infB Translation initiation factor IF-2, Rhizobium favelukesii

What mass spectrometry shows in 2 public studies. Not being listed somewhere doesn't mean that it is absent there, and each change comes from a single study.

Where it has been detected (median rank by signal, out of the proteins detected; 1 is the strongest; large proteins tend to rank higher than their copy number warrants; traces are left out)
cultured cells | no. 310 of 3300 (1 study)

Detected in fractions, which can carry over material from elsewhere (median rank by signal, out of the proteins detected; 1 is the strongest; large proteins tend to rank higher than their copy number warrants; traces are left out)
cultured cells, membranes | no. 39 of 2800 (1 study)
cultured cells, cytosol | no. 130 of 1800 (1 study)